== Putative BNR/Asp-box repeat protein (PA14_24310), Pseudomonas aeruginosa ==

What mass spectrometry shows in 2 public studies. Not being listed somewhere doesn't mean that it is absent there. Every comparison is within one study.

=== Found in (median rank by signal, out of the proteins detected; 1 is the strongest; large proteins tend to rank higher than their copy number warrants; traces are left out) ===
- cultured cells [no. 1400 of 3300 (2 studies, 1400 to 1500)]

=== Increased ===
- Pseudomonas aeruginosa UCBPP-PA14 cells in MOPS minimal medium | transition to carbon starvation (immediately after switch) vs 48 h nitrogen starvation | 2.6x (n=4)
- Pseudomonas aeruginosa UCBPP-PA14 cells in MOPS minimal medium | 24 h carbon starvation (after nitrogen starvation) vs 48 h nitrogen starvation | 2.9x (n=4)

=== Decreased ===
- Pseudomonas aeruginosa UCBPP-PA14 cells in MOPS minimal medium | nutrient-replete growth vs 48 h nitrogen starvation | 1.8x (n=4)